== Homo sapiens Peripherin-2 (PRPH2) [P23942] ==

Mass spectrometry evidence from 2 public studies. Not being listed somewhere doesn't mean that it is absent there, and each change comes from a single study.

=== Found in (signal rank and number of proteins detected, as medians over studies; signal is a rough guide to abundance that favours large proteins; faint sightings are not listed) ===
* thoracic aorta [#1500 of 6800 (1 study)]

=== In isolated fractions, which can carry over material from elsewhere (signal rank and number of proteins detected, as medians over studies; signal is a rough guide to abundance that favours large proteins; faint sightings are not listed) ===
* retina, RIPA buffer extract [#160 of 4600 (1 study)]
* retina, lysis buffer extract [#250 of 4400 (1 study)]
* hippocampus, lysis buffer extract [#440 of 4300 (1 study)]